# SLITRK6 SLIT and NTRK-like protein 6, Homo sapiens [Q9H5Y7]

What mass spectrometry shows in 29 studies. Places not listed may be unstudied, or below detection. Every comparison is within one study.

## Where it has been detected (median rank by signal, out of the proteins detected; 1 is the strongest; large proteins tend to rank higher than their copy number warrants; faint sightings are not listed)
- CHP-212 cells; no. 940 of 1900 (1 study)
- RT-112 cells; no. 1500 of 2600 (1 study)
- HPAC cells; no. 3800 of 6100 (1 study)
- NCI-H660 cells; no. 5000 of 9500 (1 study)
- lentoid bodies; no. 5100 of 8700 (1 study)
- A375 cells; no. 4700 of 7500 (2 studies, 4100 to 5300)
- N/TERT-1 keratinocytes; no. 4600 of 6900 (1 study)
- HT-29 cells; no. 5800 of 9400 (2 studies, 5000 to 6600)
- LS180 cells; no. 6700 of 11000 (1 study)
- SH-SY5Y cells; no. 6100 of 9000 (2 studies, 5800 to 6500)

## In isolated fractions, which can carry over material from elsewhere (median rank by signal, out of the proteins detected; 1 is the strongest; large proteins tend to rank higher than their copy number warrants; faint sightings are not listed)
- N/TERT keratinocytes, cell surface; no. 200 of 2800 (1 study)
- HaCaT cells, cell surface; no. 240 of 1100 (1 study)
- SH-SY5Y cells, cell surface; no. 410 of 2300 (1 study)
- PANC-1 cells, cell surface; no. 350 of 1400 (1 study)
- SH-SY5Y cells, plasma membrane; no. 1100 of 4600 (1 study)
- NLF cells, plasma membrane; no. 1200 of 4300 (1 study)
- neuroblastoma xenograft, plasma membrane; no. 1200 of 4300 (1 study)

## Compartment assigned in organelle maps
- plasma membrane; U2OS cells

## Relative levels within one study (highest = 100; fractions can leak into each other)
- HCC1419 cells 100, HCC1143 cells 37, HCC38 cells 32, MDA-MB-157 cells 24, down to CAL-51 cells 12
- SUM185PE cells 100, MDA-MB-453 cells 37, BT-549 cells 35, HCC1599 cells 33, down to HCC2157 cells 26

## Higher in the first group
- human K029A melanoma cells | chronic BRAF-inhibitor resistant vs parental, both DMSO-treated | 7.4-fold (n=3)
- human PC3 cells | compound T (48 h) vs DMSO | 2.2-fold (n=3)
- human U251 glioblastoma cells under continuous temozolomide treatment | temozolomide for 3 days vs untreated | 2.2-fold (n=5)
- human U251 glioblastoma cells under continuous temozolomide treatment | temozolomide for 6 days vs untreated | 4.6-fold (n=5)
- human U251 glioblastoma cells under continuous temozolomide treatment | temozolomide for 10 days vs untreated | 2.4-fold (n=5)

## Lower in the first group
- human A549 cells | influenza A virus infection (18 h) vs mock | quantified only in mock (n=3)
- human SH-SY5Y neuroblastoma cells | differentiation for 10 days vs undifferentiated, wild type | quantified only in WT undifferentiated (n=3)

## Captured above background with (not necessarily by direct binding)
- avidin pull-downs from cultured human epithelial cells surface-labelled on ice | furan-biotin BF6 with NBS oxidation vs DMSO only | quantified only in BF6 + NBS (n=3)
- streptavidin pull-downs of biotinylated proteins from human MRC-5/hTERT lung fibroblasts expressing TurboID fusions | TYK2-TurboID vs TurboID-GFP-NES, no IFN-α2 | quantified only in TYK2 0 min (n=3)
- streptavidin pull-downs of biotinylated proteins from human MRC-5/hTERT lung fibroblasts expressing TurboID fusions | TYK2-TurboID vs TurboID-GFP-NES, both with IFN-α2 for 20 min | quantified only in TYK2 20 min (n=3)
- streptavidin pull-downs of newly synthesized extracellular matrix proteins from human NCI-H358 lung carcinoma cells grown in decellularized rat lung scaffolds | Ac4GalNAz-labelled pull-down vs vehicle (DMSO) pull-down | quantified only in scaffold Ac4GalNAz (n=3)
- streptavidin pull-downs of newly synthesized extracellular matrix proteins from human NCI-H358 lung carcinoma cell tumoroids | Ac4GalNAz-labelled pull-down vs vehicle (DMSO) pull-down | quantified only in tumoroid Ac4GalNAz (n=4)

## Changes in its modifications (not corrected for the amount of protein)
- S694 phosphorylation (Q9H5Y7): human NCI-H358 lung cancer cells | MRTX1257 (72 h) vs DMSO | 1.7-fold lower (n=4)
- Y756 phosphorylation (Q9H5Y7): human BT-474 cells | 10% serum (10 min) vs untreated | 3.2-fold lower (n=4)
- Y820 phosphorylation (Q9H5Y7): human BT-474 cells | 10% serum (10 min) vs untreated | 3.8-fold lower (n=4)